# LGALS7 – Galectin in Bos taurus

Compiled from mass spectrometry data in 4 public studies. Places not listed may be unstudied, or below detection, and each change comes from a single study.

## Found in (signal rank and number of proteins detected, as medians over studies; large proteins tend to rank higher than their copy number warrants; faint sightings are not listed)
rumen epithelium — #340 of 3000 (1 study)
blastocyst — #770 of 2200 (2 studies, 430 to 1100)

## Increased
blastocyst vs 8-12 cell stage, in pools of 4 in vivo-developed embryos from Holstein donor cows: 12x (n=4)